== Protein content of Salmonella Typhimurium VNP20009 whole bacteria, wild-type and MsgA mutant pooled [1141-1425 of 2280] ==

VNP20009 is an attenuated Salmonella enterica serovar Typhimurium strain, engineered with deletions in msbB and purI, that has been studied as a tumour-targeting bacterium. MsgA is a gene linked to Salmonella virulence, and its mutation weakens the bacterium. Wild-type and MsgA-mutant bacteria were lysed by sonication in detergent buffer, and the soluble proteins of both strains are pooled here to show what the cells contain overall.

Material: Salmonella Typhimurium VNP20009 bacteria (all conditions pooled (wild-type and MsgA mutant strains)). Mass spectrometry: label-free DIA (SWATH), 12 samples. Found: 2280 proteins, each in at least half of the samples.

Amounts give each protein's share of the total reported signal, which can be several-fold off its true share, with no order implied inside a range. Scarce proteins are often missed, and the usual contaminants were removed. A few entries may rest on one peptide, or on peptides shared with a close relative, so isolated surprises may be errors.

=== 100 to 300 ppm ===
Gene,Protein
bioH,Pimeloyl-[acyl-carrier protein] methyl ester esterase
cafA,Ribonuclease G
cbiE,Cobalt-precorrin-7 C(5)-methyltransferase
dpiA,Transcriptional regulatory protein
dsbC,Thiol:disulfide interchange protein DsbC
eptA,Phosphoethanolamine transferase EptA
folA,Dihydrofolate reductase
ftsA,Cell division protein FtsA
ilvD,Dihydroxy-acid dehydratase
iscR,HTH-type transcriptional regulator IscR
katE,Catalase
mdoB,Phosphoglycerol transferase I
nfo,Probable endonuclease 4
pdxA,4-hydroxythreonine-4-phosphate dehydrogenase
pqiB,Paraquat-inducible protein B
rfbB,"dTDP-glucose 4,6-dehydratase"
rfbJ,CDP-abequose synthase
ribF,Riboflavin biosynthesis protein
rseB,Sigma-E factor regulatory protein RseB
rsuA,Ribosomal small subunit pseudouridine synthase A
sbcB,Exodeoxyribonuclease I
STM0650,Hydrolase C-terminus
STM1538,Uptake hydrogenase large subunit
STM1541,GntR family regulatory protein
STM2597,Gifsy-1 prophage protein
STM4417,Transcriptional regulator
STM4549,Cytoplasmic protein
trpA,Tryptophan synthase alpha chain
truD,tRNA pseudouridine synthase D
waaC,Lipopolysaccharide heptosyltransferase 1
yceG,Endolytic murein transglycosylase
yceM,Putative oxidoreductase YceM
yeaC,Cytoplasmic protein
yeiG,S-formylglutathione hydrolase
ygiM,SH3 domain protein
yhjG,Inner membrane protein
yieP,GntR family regulatory protein
yjaB,Peptidyl-lysine N-acetyltransferase YjaB
yrbB,STAS domain protein
znuA,High-affinity zinc uptake system protein ZnuA

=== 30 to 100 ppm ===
Gene,Description
aas,Bifunctional protein Aas
acrF,Efflux pump membrane transporter
adi,Arginine decarboxylase
aldB,Aldehyde dehydrogenase B
ansA,L-asparaginase 1
argB,Acetylglutamate kinase
argH,Argininosuccinate lyase
argI,Ornithine carbamoyltransferase
argT,Lysine/arginine/ornithine-binding periplasmic protein
aroD,3-dehydroquinate dehydratase
aroF,"Phospho-2-dehydro-3-deoxyheptonate aldolase, Tyr-sensitive"
artI,Arginine transport system
asmA,Suppressor of ompF assembly mutants
asrB,Anaerobic sulfite reductase subunit B
atpB,ATP synthase subunit a
avtA,Valine-pyruvate aminotransferase
bcsQ,Cellulose biosynthesis protein BcsQ
bepA,Beta-barrel assembly-enhancing protease
btuR,Corrinoid adenosyltransferase CobA
cbiD,Cobalt-precorrin-5B C(1)-methyltransferase
cbiJ,Cobalt-precorrin-6A reductase
cbiK,Sirohydrochlorin cobaltochelatase
cbiP,Cobyric acid synthase
cca,Multifunctional CCA protein
chaB,Cation transport regulator
citT,"DASS family, citrate:succinate transport (Antiport) protein"
cmoB,tRNA U34 carboxymethyltransferase
cobT,Nicotinate-nucleotide--dimethylbenzimidazole phosphoribosyltransferase
cobU,Bifunctional adenosylcobalamin biosynthesis protein CobU
cpdB,"2',3'-cyclic-nucleotide 2'-phosphodiesterase/3'-nucleotidase"
cpxA,histidine kinase
cydD,Cytochrome-related transporter
cysB,HTH-type transcriptional regulator CysB
dacB,D-alanyl-D-alanine carboxypeptidase
dctA,Aerobic C4-dicarboxylate transport protein
dcyD,D-cysteine desulfhydrase
dedD,Cell division protein DedD
deoK,Deoxyribokinase
diaA,DnaA initiator-associating protein DiaA
djlA,Co-chaperone protein DjlA
dkgB,Methylglyoxal reductase DkgB
dmsD,Tat proofreading chaperone DmsD
dnaX,DNA polymerase III subunit tau
dsbD,Thiol:disulfide interchange protein DsbD
dusA,tRNA-dihydrouridine(20/20a) synthase
elaA,Protein ElaA
entB,Enterobactin synthase component B
eutD,Phosphate acetyltransferase EutD
exbB,Biopolymer transport protein ExbB
fepE,Ferric enterobactin (Enterochelin) transporter
fhuA,"Outer membrane protein receptor / transporter for ferrichrome, colicin M, and phages T1, T5, and phi80"
flgH,Flagellar L-ring protein
flgM,Negative regulator of flagellin synthesis
flgN,Flagella synthesis protein FlgN
fliA,RNA polymerase sigma factor FliA
fliN,Flagellar motor switch protein FliN
frwB,protein-N(pi)-phosphohistidine--D-fructose phosphotransferase
ftsE,Cell division ATP-binding protein FtsE
ftsK,DNA translocase FtsK
ftsL,Cell division protein FtsL
ftsX,Cell division protein FtsX
galR,HTH-type transcriptional regulator GalR
glpG,Rhomboid protease GlpG
gph,Phosphoglycolate phosphatase
greB,Transcription elongation factor GreB
gsk,Guanosine-inosine kinase
hemN,Oxygen-independent coproporphyrinogen III oxidase
hisA,1-(5-phosphoribosyl)-5-[(5-phosphoribosylamino)methylideneamino] imidazole-4-carboxamide isomerase
hisD,Histidinol dehydrogenase
hisF,Imidazole glycerol phosphate synthase subunit HisF
hisG,ATP phosphoribosyltransferase
holC,"DNA polymerase III, chi subunit"
hrpA,RNA helicase
htpX,Protease HtpX
hybA,4Fe-4S ferredoxin-type domain-containing protein
hycI,Hydrogenase 3 maturation protease
hypF,Carbamoyltransferase HypF
ibpB,Small heat shock protein IbpB
ilvA,L-Threonine dehydratase biosynthetic IlvA
ilvH,Acetolactate synthase isozyme 3 small subunit
kdtA,3-deoxy-D-manno-octulosonic acid transferase
leuC1,3-isopropylmalate dehydratase large subunit 1
lipB,Octanoyltransferase
lptE,LPS-assembly lipoprotein LptE
lysA,Diaminopimelate decarboxylase
malQ,4-alpha-glucanotransferase
mdoD,Glucans biosynthesis protein D
menC,o-succinylbenzoate synthase
metN1,Methionine import ATP-binding protein MetN 1
mipA,Scaffolding protein for murein-synthesizing holoenzyme
mnmC,tRNA 5-methylaminomethyl-2-thiouridine biosynthesis bifunctional protein MnmC
mod,Type III restriction-modification enzyme StyLTI Mod subunit
motA,Motility protein A
mraY,Phospho-N-acetylmuramoyl-pentapeptide-transferase
mrdB,Peptidoglycan glycosyltransferase MrdB
msyB,Acidic protein suppresses mutants lacking function of protein export
murI,Glutamate racemase
nadC,Nicotinate-nucleotide pyrophosphorylase [carboxylating]
nagC,Transcriptional repressor of nag (N-acetylglucosamine) operon (NagC/XylR family)
nagD,Ribonucleotide monophosphatase NagD
nifJ,Pyruvate-flavodoxin oxidoreductase
nlpI,Lipoprotein NlpI
oafA,Acetylation of the O-antigen (LPS)
oppF,Oligopeptide transport ATP-binding protein OppF
pagP,Lipid A acyltransferase PagP
panD,Aspartate 1-decarboxylase
panM,PanD regulatory factor
parE,DNA topoisomerase 4 subunit B
pdhR,Pyruvate dehydrogenase complex repressor
pduL,Phosphate propanoyltransferase
pdxY,Pyridoxal kinase PdxY
phoB,Phosphate regulon transcriptional regulatory protein PhoB
pitA,Phosphate transporter
potA,Spermidine/putrescine import ATP-binding protein PotA
ppk,Polyphosphate kinase
ppsR,Phosphoenolpyruvate synthase regulatory protein
prkB,Phosphoribulokinase
pspE,Phage shock protein
pssA,Phosphatidylserine synthase
purD,Phosphoribosylamine--glycine ligase
purF,Amidophosphoribosyltransferase
pyrB,Aspartate carbamoyltransferase catalytic subunit
rcnR,Transcriptional repressor RcnR
rfaG,Glucosyltransferase I
rfbN,O-antigen chain rhamnosyltransferase RfbN
rfbU,O-antigen chain mannosyltransferase RfbU
rihA,Pyrimidine-specific ribonucleoside hydrolase RihA
rlmG,Ribosomal RNA large subunit methyltransferase G
rlmH,Ribosomal RNA large subunit methyltransferase H
rluF,Dual-specificity RNA pseudouridine synthase RluF
rna,RNase I
rnpA,Ribonuclease P protein component
rpoS,RNA polymerase sigma factor RpoS
rsd,Regulator of sigma D
rseP,Regulator of sigma E protease
sctF1,SPI-1 type 3 secretion system needle filament protein
sdaC,HAAAP family serine transport protein
secF,Protein-export membrane protein SecF
selA,L-seryl-tRNA(Sec) selenium transferase
sitA,Fur regulated Salmonella iron transporter
slpA,Peptidyl-prolyl cis-trans isomerase
sodC,Superoxide dismutase [Cu-Zn] 2
sopB,Inositol phosphate phosphatase SopB
speD,S-adenosylmethionine decarboxylase proenzyme
srlD,Glucitol (Sorbitol)-6-phosphate dehydrogenase
STM0082,Secreted protein
STM0159,Restriction endonuclease
STM0762,"Fumarate hydratase, alpha subunit"
STM1005,Gifsy-2 prophage integrase
STM1012,Gifsy-1 prophage protein
STM1019,Gifsy-1 prophage protein
STM1249,Periplasmic protein
STM1288,Aldehyde reductase
STM1549,Translation initiation inhibitor
STM1554,Coiled-coil protein
STM1851,Cytoplasmic protein
STM2238,Phage protein
STM2293,CinA-like protein
STM2342,Ascorbate-specific PTS system EIIC component
STM2447,Outer membrane lipoprotein
STM2532,Alpha-2-macroglobulin
STM3152,Methyl-accepting chemotaxis protein
STM3598,L-asparaginase
STM4044,Iron-containing alcohol dehydrogenase
STM4067,ADP-ribosylglycohydrolase
STM4192,Cytoplasmic protein
STM4490,Mrr restriction endonuclease
STM4492,Cytoplasmic protein
STM4538,PTS permease
sufB,ABC transporter
sufE,Cysteine desulfuration protein SufE
sugR,ATP binding protein
tas,Protein tas
tatB,Sec-independent protein translocase protein TatB
tesB,Acyl-CoA thioesterase 2
tgt,Queuine tRNA-ribosyltransferase
tolR,Tol-Pal system protein TolR
treA,Periplasmic trehalase
trg,Methyl-accepting chemotaxis protein III
trmD,tRNA (guanine-N(1)-)-methyltransferase
truB,tRNA pseudouridine synthase B
tsaB,tRNA threonylcarbamoyladenosine biosynthesis protein TsaB
tusA,Sulfur carrier protein TusA
tyrA,T-protein
ubiB,Probable protein kinase UbiB
ubiC,Chorismate pyruvate-lyase
ubiH,2-octaprenyl-6-methoxyphynol hydroxylase
ugpQ,Cytosolic glycerophosphodiester phosphodiesterase
ulaR,HTH-type transcriptional regulator UlaR
uvrD,DNA helicase II
uxuR,Transcriptional repressor for uxu operon
visC,Monooxygenase
waaL,O-antigen ligase
wecF,TDP-N-acetylfucosamine:lipid II N-acetylfucosaminyltransferase
yaeP,UPF0253 protein YaeP
yaeQ,Uncharacterized protein YaeQ
yafV,Omega-amidase YafV
ybbK,Protein QmcA
ybdG,Mechanosensing system component YbdG
ybeB,Ribosomal silencing factor RsfS
ybgF,Cell division coordinator CpoB
ybhA,Hydrolase of the HAD superfamily
yceI,Protein YceI
ycfD,Cytoplasmic protein
ycfL,Outer membrane lipoprotein
ycfW,Integral membrane protein ABC transporter
ycgB,Cytoplasmic protein
ychN,Protein YchN
yciC,UPF0259 membrane protein YciC
yciI,Protein YciI
yciT,DeoR family regulatory protein
ycjX,ATPase
ydiJ,D-2-hydroxyglutarate dehydrogenase
yeaH,UPF0229 protein YeaH
yebK,HTH-type transcriptional regulator HexR
yecM,Cytoplasmic protein
yedD,Uncharacterized lipoprotein YedD
yedF,Putative sulfur carrier protein YedF
yehS,Cytoplasmic protein
yeiU,Lipid A 1-diphosphate synthase
yfdH,Glycosyltransferase
yfhJ,Protein IscX
ygcF,7-carboxy-7-deazaguanine synthase
ygdK,SufE protein probably involved in Fe-S center assembly
ygdL,tRNA threonylcarbamoyladenosine dehydratase
yghJ,Cytoplasmic protein
yghU,Glutathione S-transferase
ygiF,Cytoplasmic protein
yhcM,Cell division protein ZapE
yheO,Regulator
yhjJ,Protein YhjJ
yiaJ,IclR family transcriptional repressor
yibT,Uncharacterized protein YibT
yicS,Uncharacterized protein YicS
yiiM,Cytoplasmic protein
yjeE,tRNA threonylcarbamoyladenosine biosynthesis protein TsaE
yjgB,alcohol dehydrogenase (NADP(+))
yoaG,Cytoplasmic protein
yoaH,UPF0181 protein YoaH
yqaB,Phosphoglucomutase
yqjG,Glutathione S-transferase
yrbF,Intermembrane phospholipid transport system ATP-binding protein MlaF
ysgA,Putative carboxymethylenebutenolidase
ytfB,Cell envelope opacity-associated protein A
ytfL,Polyamine export protein